# DLG1 Disks large homolog 1, Homo sapiens (entries 1 to 288 of 866)

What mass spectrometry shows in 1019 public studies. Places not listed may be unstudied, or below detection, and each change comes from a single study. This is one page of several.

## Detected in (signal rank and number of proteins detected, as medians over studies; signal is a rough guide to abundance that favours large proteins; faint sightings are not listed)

  proximal tubular epithelial cells | no. 560 of 6400 (1 study)
  kidney tubular epithelial cells | no. 750 of 9200 (1 study)
  HaCaT cells (Homo sapiens with Human alphaherpesvirus 1) | no. 600 of 5800 (1 study)
  astrocytes (Homo sapiens with Human immunodeficiency virus 1 with Severe acute respiratory syndrome coronavirus 2) | no. 610 of 5600 (1 study)
  astrocytes (Homo sapiens with Severe acute respiratory syndrome coronavirus 2) | no. 650 of 5600 (1 study)
  low-grade serous ovarian carcinoma cell lines | no. 700 of 5500 (1 study)
  ARPE-19 cells | no. 780 of 6600 (2 studies, 480 to 1100)
  soleus muscle | no. 750 of 5800 (1 study)
  SNU-423 cells | no. 830 of 6600 (1 study)
  kidney cortex | no. 810 of 6200 (1 study)
  bronchial epithelial cells (Homo sapiens with Severe acute respiratory syndrome coronavirus 2) | no. 770 of 5400 (1 study)
  occipital cortex | no. 660 of 3800 (1 study)
  LNCaP AI cells | no. 890 of 6700 (1 study)
  bronchial epithelial cells (Homo sapiens with Severe acute respiratory syndrome-related coronavirus) | no. 800 of 5400 (1 study)
  CHME3 cells | no. 680 of 3800 (1 study)
  cultured breast cell line | no. 960 of 6900 (1 study)
  embryoid bodies | no. 990 of 7200 (1 study)
  enteroids | no. 930 of 6300 (1 study)
  N/TERT-1 keratinocytes | no. 980 of 6900 (1 study)
  placenta | no. 600 of 2500 (1 study)
  pancreatic neuroendocrine neoplasm | no. 1000 of 7000 (1 study)
  prefrontal cortex | no. 860 of 5100 (2 studies, 840 to 880)
  SNU-C5 cells (Homo sapiens with Escherichia coli) | no. 1200 of 9100 (1 study)
  dorsolateral prefrontal cortex | no. 650 of 2800 (1 study)
  SW1463 cells | no. 1100 of 8600 (1 study)
  LX-2 cells | no. 1100 of 7300 (2 studies, 1000 to 1200)
  nasal epithelium ALI culture | no. 840 of 4300 (1 study)
  Hep3B2.1-7 cells | no. 1000 of 6600 (1 study)
  entorhinal cortex | no. 910 of 4800 (1 study)
  nasal epithelium ALI culture (Homo sapiens with Severe acute respiratory syndrome coronavirus 2) | no. 860 of 4300 (1 study)
  SNU-C5 cells | no. 1200 of 8000 (1 study)
  CA1 region of hippocampus | no. 970 of 5300 (1 study)
  LS180 cells | no. 1400 of 11000 (1 study)
  induced hepatocytes | no. 1000 of 5900 (1 study)
  dental pulp stem cells | no. 890 of 4400 (1 study)
  GAMG cells | no. 1100 of 7000 (2 studies, 1100 to 1200)
  iPSC-derived myoblasts | no. 1000 of 5700 (1 study)
  MFM223 and MDA-MB-231 cells | no. 1100 of 6900 (1 study)
  temporal lobe | no. 840 of 3800 (1 study)
  kidney tubules | no. 970 of 5000 (1 study)
  valve interstitial cells | no. 1200 of 7600 (1 study)
  HCCLM3 cells | no. 1100 of 5800 (1 study)
  NCI-H929 cells | no. 1300 of 8500 (1 study)
  HaCaT cells | no. 900 of 3900 (7 studies, 580 to 1800)
  glioblastoma stem cells | no. 780 of 2900 (2 studies, 640 to 910)
  glioma stem cells | no. 1100 of 5300 (2 studies, 950 to 1200)
  cartilage chondrocytes | no. 800 of 3100 (1 study)
  pancreas | no. 1200 of 6200 (3 studies, 1000 to 2900)
  MCF7 and T47D cells | no. 1300 of 7400 (1 study)
  parietal cortex | no. 910 of 3700 (1 study)
  foreskin fibroblasts | no. 1300 of 7200 (1 study)
  lentoid bodies | no. 1400 of 8700 (1 study)
  A431 cells | no. 1400 of 7900 (3 studies, 830 to 2300)
  choroid plexus organoids | no. 1200 of 6300 (1 study)
  pheochromocytoma cells | no. 920 of 3600 (1 study)
  Hs 578T cells | no. 1200 of 5600 (2 studies, 810 to 1500)
  SK-MEL-239 cells | no. 1100 of 4700 (1 study)
  cervical squamous cell carcinoma cells | no. 1200 of 6300 (1 study)
  brain | no. 1100 of 4700 (5 studies, 960 to 1700)
  prostate cancer organoids | no. 1300 of 7100 (1 study)
  kidney tubulointerstitium | no. 1300 of 6800 (1 study)
  SCC61 cells | no. 920 of 3300 (1 study)
  nasal mucosa | no. 1000 of 4000 (1 study)
  RCC4 cells | no. 1300 of 6300 (1 study)
  hippocampal graft (Homo sapiens with Mus musculus) | no. 1400 of 7600 (1 study)
  MRC-5 cells | no. 1200 of 5900 (1 study)
  KCNR cells | no. 1500 of 8700 (1 study)
  ovarian clear cell carcinoma cells | no. 1300 of 6100 (1 study)
  brain parenchyma | no. 390 of 570 (1 study)
  hTERT RPE-1 cells | no. 1400 of 7100 (3 studies, 1100 to 2100)
  DU145 cells | no. 1300 of 6200 (2 studies)
  OV81.2 cells | no. 1400 of 7200 (1 study)
  frontal cortex | no. 970 of 3500 (6 studies, 800 to 1200)
  EBC-1 cells | no. 1200 of 5000 (2 studies, 630 to 1700)
  Huh7 cells (Homo sapiens with SARS coronavirus) | no. 1300 of 6500 (1 study)
  intestinal epithelial cell monolayers | no. 1200 of 5500 (1 study)
  SNU-387 cells | no. 1300 of 6300 (2 studies, 640 to 2000)
  urothelial tumor cells | no. 1000 of 3700 (1 study)
  MRC-5 cells (Homo sapiens with Simian adenovirus Y25 with Severe acute respiratory syndrome coronavirus 2) | no. 1300 of 5900 (1 study)
  bronchial epithelial cells | no. 1000 of 3600 (2 studies, 800 to 1200)
  TT cells | no. 1500 of 8100 (1 study)
  HBLAK cells | no. 840 of 2400 (1 study)
  bladder cancer cell lines | no. 1200 of 4900 (1 study)
  A2780 cells | no. 1500 of 7300 (3 studies, 1400 to 2300)
  astrocytes | no. 1200 of 4800 (2 studies, 610 to 1800)
  SW480 cells | no. 1400 of 6900 (7 studies, 850 to 1900)
  placental villi (Homo sapiens with Zika virus) | no. 990 of 3200 (1 study)
  Ishikawa cells | no. 1300 of 5400 (2 studies, 680 to 1900)
  temporal cortex | no. 1200 of 4800 (2 studies, 1100 to 1400)
  hippocampus | no. 1100 of 4100 (4 studies, 1100 to 1400)
  articular chondrocytes | no. 1500 of 7200 (1 study)
  pericytes (Homo sapiens with Severe acute respiratory syndrome coronavirus 2) | no. 1400 of 6500 (1 study)
  pericytes (Homo sapiens with Human immunodeficiency virus 1 with Severe acute respiratory syndrome coronavirus 2) | no. 1400 of 6500 (1 study)
  perirhinal cortex | no. 1200 of 4900 (1 study)
  JHOC-5 cells | no. 1500 of 6900 (2 studies, 1300 to 1600)
  Huh7 cells (Homo sapiens with Severe acute respiratory syndrome coronavirus 2) | no. 1400 of 5900 (2 studies, 1200 to 1600)
  SKOV3-IP1 cells | no. 1400 of 6300 (1 study)
  COR-L24 cells | no. 1700 of 8500 (1 study)
  cancer cell lines | no. 1500 of 6900 (2 studies, 1400 to 1600)
  iPSC-derived retinal pigment epithelium | no. 1600 of 7600 (1 study)
  gastric cancer cell lines | no. 1600 of 7500 (1 study)
  SU.86.86 cells | no. 1600 of 7900 (1 study)
  motor cortex | no. 1000 of 3000 (1 study)
  Panc 10.05 cells | no. 1400 of 5500 (1 study)
  esophagus | no. 1300 of 4600 (4 studies, 760 to 1400)
  iPSC-derived astrocytes (Homo sapiens with JC polyomavirus) | no. 1600 of 7600 (1 study)
  placental villi | no. 1100 of 3200 (1 study)
  podocytes | no. 960 of 2700 (2 studies, 820 to 1100)
  synovial membrane | no. 1600 of 7000 (1 study)
  RC-K8 cells | no. 1700 of 7800 (1 study)
  cerebral cortex | no. 1400 of 5500 (5 studies, 830 to 1800)
  T47D cells | no. 1200 of 4300 (8 studies, middle half 1000 to 1400)
  hESC-derived organoids | no. 1600 of 7200 (1 study)
  pancreatic islets | no. 1500 of 5800 (2 studies, 1100 to 1800)
  IGROV1 cells | no. 1400 of 5200 (1 study)
  HCC1937 cells | no. 1200 of 4100 (1 study)
  HFE145 cells | no. 950 of 2400 (1 study)
  myoblasts (Homo sapiens with Zika virus) | no. 1100 of 3300 (1 study)
  retinal pigment epithelium | no. 1600 of 7100 (1 study)
  colorectal cancer organoids | no. 1600 of 6300 (2 studies, 1300 to 1800)
  white matter | no. 990 of 2600 (5 studies, 710 to 1300)
  midbrain organoids | no. 1500 of 6300 (1 study)
  SQ20B cells | no. 1100 of 3200 (1 study)
  SW1710 cells | no. 980 of 2500 (1 study)
  renal proximal tubular epithelial cells | no. 1700 of 7500 (1 study)
  tumor | no. 1500 of 6200 (1 study)
  urothelial cells | no. 1700 of 7500 (1 study)
  PEO1 cells | no. 1600 of 6300 (1 study)
  HFFF2 cells | no. 1600 of 6700 (1 study)
  cerebellar cortex | no. 760 of 1500 (1 study)
  urothelial tumoroids | no. 1200 of 3800 (1 study)
  HUVEC-CS cells | no. 1500 of 5900 (1 study)
  SK-OV-3 cells | no. 1200 of 3900 (5 studies, 970 to 1600)
  iPSC-derived astrocytes | no. 1600 of 6800 (4 studies, 1300 to 2000)
  KYSE-270 cells | no. 1800 of 8300 (1 study)
  BT-20 cells | no. 1500 of 6000 (2 studies, 610 to 2500)
  OVSAHO cells | no. 1400 of 5000 (1 study)
  organotypic epidermis | no. 1600 of 6700 (1 study)
  mammary epithelial and breast cancer cell lines | no. 1300 of 4300 (1 study)
  U251 cells | no. 1500 of 5400 (3 studies, 1100 to 1900)
  NCI-H1568 cells | no. 1700 of 7200 (1 study)
  colon goblet cells | no. 1600 of 6800 (1 study)
  myoblasts | no. 1200 of 3400 (1 study)
  A-498 cells | no. 1700 of 7400 (1 study)
  stem cell-derived islets | no. 1400 of 4700 (1 study)
  metastatic pancreatic ductal adenocarcinoma tumor | no. 1700 of 7000 (1 study)
  kidney | no. 1200 of 3400 (6 studies, 790 to 1300)
  endometrium | no. 1300 of 4000 (1 study)
  honeycomb cyst airway | no. 1200 of 3500 (1 study)
  embryonic stem cells | no. 1700 of 7200 (5 studies, 1700 to 4100)
  renal proximal tubular epithelial cells (Homo sapiens with BK polyomavirus) | no. 1800 of 7500 (1 study)
  PSN1 cells | no. 1900 of 8900 (1 study)
  fibroblasts (Homo sapiens with Human betaherpesvirus 5) | no. 1700 of 6900 (1 study)
  Calu-3 cells | no. 1800 of 7400 (2 studies, 1300 to 2300)
  urothelial cells (Homo sapiens with BK polyomavirus) | no. 1800 of 7500 (1 study)
  LM2 cells | no. 1800 of 7400 (1 study)
  differentiated neural progenitor cells | no. 1600 of 5900 (1 study)
  glioblastoma cells | no. 1700 of 6400 (5 studies, 1200 to 2600)
  skin organoid epidermis | no. 1800 of 7100 (1 study)
  intestine | no. 1100 of 2600 (1 study)
  pericytes | no. 1700 of 6500 (1 study)
  trophoblast stem cells | no. 1500 of 5200 (2 studies, 1000 to 2000)
  ERα-CALUX cells | no. 1400 of 4700 (1 study)
  Flp-In T-REx 293 cells | no. 1900 of 8300 (1 study)
  NALM-6 cells | no. 1900 of 8100 (1 study)
  substantia nigra | no. 1500 of 5000 (2 studies, 1400 to 1600)
  cerebellum | no. 1300 of 3700 (5 studies, 900 to 1400)
  femoral artery | no. 1300 of 3600 (1 study)
  DAOY cells | no. 1700 of 5900 (2 studies, 1200 to 2100)
  OCI-Ly1 cells | no. 1900 of 7900 (1 study)
  BT-549 cells | no. 1800 of 7000 (3 studies, 1100 to 1800)
  HK-2 cells | no. 1500 of 4600 (2 studies, 1400 to 1600)
  colon organoids | no. 1200 of 3300 (3 studies, 810 to 1300)
  BT12 cells | no. 1000 of 2400 (1 study)
  NT2-D1 cells | no. 1500 of 4800 (1 study)
  NCI-H292 cells | no. 1700 of 6000 (1 study)
  coronary artery smooth muscle cells | no. 1300 of 3600 (2 studies)
  bone marrow mesenchymal stromal cells | no. 1500 of 4800 (2 studies, 1400 to 1600)
  NCI-H1975 cells | no. 1600 of 5500 (2 studies, 1500 to 1800)
  cancer-associated fibroblasts | no. 1800 of 6700 (2 studies, 1700 to 1900)
  OECM-1 cells | no. 1800 of 6700 (1 study)
  HepAD38 cells | no. 1500 of 4400 (1 study)
  LNCaP cells | no. 1700 of 6000 (7 studies, 1100 to 3200)
  NB1 cells | no. 2000 of 8300 (2 studies, 1100 to 2900)
  CaOV3 cells | no. 1600 of 5000 (1 study)
  1321N1 cells | no. 2300 of 11000 (1 study)
  prostate | no. 1500 of 4700 (2 studies, 1300 to 1800)
  D283 Med cells | no. 2200 of 9600 (1 study)
  GSC456 glioblastoma stem cells | no. 1900 of 7000 (1 study)
  BeWo b30 cells | no. 1400 of 4000 (1 study)
  KM12C cells | no. 1800 of 6800 (1 study)
  A431/CCKBR cells | no. 1300 of 3500 (1 study)
  VCaP cells | no. 1800 of 6300 (2 studies, 1700 to 1800)
  KM12SM cells | no. 1800 of 6700 (1 study)
  TIG-3 cells | no. 1800 of 6700 (1 study)
  H4 cells | no. 1600 of 5100 (1 study)
  epidermis of skin equivalent | no. 1400 of 3700 (1 study)
  ileum | no. 1300 of 3500 (1 study)
  Mast97 cells | no. 2100 of 8700 (1 study)
  LS1034 cells | no. 2000 of 7900 (1 study)
  hepatocyte-like cells | no. 1300 of 3300 (1 study)
  thyroid | no. 1000 of 1900 (1 study)
  OVCAR-3 cells | no. 2100 of 8700 (2 studies, 1700 to 2500)
  HBEC3-KT cells | no. 1600 of 4600 (1 study)
  SW1990 cells | no. 1900 of 7000 (1 study)
  synovial fibroblasts | no. 1800 of 6000 (1 study)
  SW620 cells | no. 1900 of 6700 (4 studies, 1100 to 2600)
  granulosa cells | no. 1600 of 4600 (3 studies, 1300 to 2500)
  pancreatic cancer cell lines | no. 1400 of 3500 (1 study)
  iPSC-derived midbrain progenitor cells | no. 1900 of 6700 (1 study)
  U-87 MG cells | no. 2000 of 7400 (3 studies, 1700 to 2000)
  MAST109 cells | no. 2200 of 8700 (1 study)
  NT2 cells | no. 1800 of 6100 (2 studies, 1300 to 2400)
  ACH-3P cells | no. 1200 of 2600 (1 study)
  HK-2 cells (Homo sapiens with Severe acute respiratory syndrome coronavirus 2) | no. 1500 of 4300 (1 study)
  EGI-1 cells | no. 1800 of 5800 (1 study)
  Capan-2 cells | no. 1400 of 3700 (2 studies, 1400 to 1500)
  H441 cells | no. 2100 of 7600 (3 studies, 1400 to 2200)
  HPAC cells | no. 1900 of 6100 (1 study)
  iris | no. 1200 of 2800 (1 study)
  hepatic stellate cells | no. 1900 of 6400 (1 study)
  Calu-3 cells (Homo sapiens with Severe acute respiratory syndrome coronavirus 2) | no. 2000 of 7400 (4 studies, 1300 to 2300)
  OKF6/TERT1 cells | no. 1500 of 4100 (1 study)
  A549 cells (Homo sapiens with Severe acute respiratory syndrome coronavirus 2) | no. 1900 of 6000 (2 studies, 1200 to 2500)
  HepaRG cells | no. 1200 of 2300 (2 studies, 980 to 1300)
  prostate cancer cells | no. 2200 of 8400 (2 studies, 2100 to 2300)
  KURAMOCHI cells | no. 1700 of 5100 (1 study)
  Caco-2 cells | no. 1700 of 5200 (5 studies, 810 to 3000)
  limbal epithelial stem cells | no. 1500 of 4100 (1 study)
  craniopharyngioma | no. 1400 of 3600 (1 study)
  pancreatic tumor | no. 2200 of 8200 (2 studies, 1900 to 2400)
  SCC13 cells | no. 1600 of 4400 (1 study)
  SK-MEL-28 cells | no. 2500 of 11000 (1 study)
  glioblastoma tumor | no. 1400 of 3100 (1 study)
  fibroblasts | no. 2000 of 7000 (4 studies, 1400 to 2400)
  HMC3 cells | no. 2200 of 8100 (2 studies, 1600 to 2800)
  patient-derived tumoroids | no. 2000 of 6600 (1 study)
  MDA-MB-468 cells | no. 1800 of 5600 (5 studies, 1500 to 2700)
  RT-112 cells | no. 1200 of 2600 (2 studies, 980 to 1500)
  OV231 cells | no. 2100 of 7200 (1 study)
  VM-Cub-1 cells | no. 1200 of 2400 (1 study)
  HCT116 cells | no. 1800 of 5700 (29 studies, middle half 1500 to 2200)
  transplanted colon organoids | no. 1700 of 4700 (1 study)
  alveolar type 2 epithelial cells | no. 1200 of 2600 (1 study)
  SiHa cells (Homo sapiens with Human papillomavirus type 16) | no. 1500 of 3900 (1 study)
  epidermal keratinocytes | no. 1400 of 3400 (2 studies, 820 to 2000)
  GP2d cells | no. 1900 of 6200 (1 study)
  MDA-MB-231 cells | no. 1700 of 4900 (29 studies, middle half 1400 to 2000)
  JSQ-3 cells | no. 1400 of 3300 (1 study)
  HepG2 cells | no. 1900 of 6000 (20 studies, middle half 1600 to 2400)
  urinary bladder | no. 1700 of 4600 (1 study)
  A1847 cells | no. 1600 of 4400 (1 study)
  NCI-H660 cells | no. 2400 of 9500 (1 study)
  U2OS cells | no. 1900 of 5900 (16 studies, middle half 1700 to 2100)
  PL45 cells | no. 1200 of 2500 (1 study)
  KM12 cells | no. 1800 of 5500 (2 studies, 1400 to 2200)
  brainstem | no. 1600 of 4000 (1 study)
  iPSC-derived cardiomyocytes | no. 1900 of 6100 (6 studies, 1400 to 2400)
  MCF-7 cells | no. 1800 of 5000 (27 studies, middle half 1300 to 2000)
  NCH82 cells | no. 1300 of 2600 (1 study)
  1411H cells | no. 1100 of 2100 (1 study)
  skeletal muscle myotubes | no. 1500 of 3400 (2 studies, 1300 to 1600)
  KBM-7 cells | no. 2200 of 7500 (1 study)
  small airway | no. 1300 of 2600 (1 study)
  melanoma | no. 2200 of 7400 (2 studies, 2100 to 2200)
  SK-BR-3 cells | no. 1900 of 5700 (2 studies, 1800 to 2000)
  HAP1 cells | no. 2100 of 7100 (9 studies, middle half 1700 to 2400)
  HFFF-TERT fibroblasts (Homo sapiens with human cytomegalovirus) | no. 1900 of 5800 (1 study)
  cultured adipocytes | no. 2000 of 6000 (1 study)
  cerebral organoids | no. 2000 of 6500 (6 studies, 1700 to 3300)
  Merkel cell carcinoma xenograft tumor (Homo sapiens with Mus musculus) | no. 2600 of 11000 (1 study)
  SK-MEL-147 cells | no. 2300 of 8000 (1 study)
  placenta barrier model | no. 2100 of 7000 (1 study)
  Caco-2 cells (Homo sapiens with Severe acute respiratory syndrome coronavirus 2) | no. 1800 of 5100 (4 studies, 790 to 2100)
  Huh7 cells | no. 2200 of 7200 (11 studies, middle half 1700 to 2300)
  293T cells | no. 2200 of 7600 (1 study)
  T24 cells | no. 2000 of 5700 (3 studies, 1600 to 2300)
  dermal microvascular endothelial cells | no. 2100 of 6700 (2 studies, 1500 to 2700)
  SH-SY5Y cells | no. 2300 of 7500 (12 studies, middle half 1900 to 2800)
  HLE-B3 cells | no. 1800 of 4600 (1 study)
  H1975 cells | no. 1400 of 3000 (1 study)
  MD55A3 cells | no. 2300 of 7700 (1 study)
  exocrine pancreas | no. 2000 of 5800 (2 studies)
  1BR3-hTERT cells | no. 2200 of 7400 (1 study)
  293T cells (Homo sapiens with Severe acute respiratory syndrome coronavirus 2) | no. 2300 of 7600 (1 study)
  iPSC-derived cardiac cells | no. 2200 of 6800 (1 study)
  intestinal organoid monolayers (Homo sapiens with microbial community) | no. 2100 of 6300 (1 study)
  JJN-3 cells | no. 2400 of 8400 (1 study)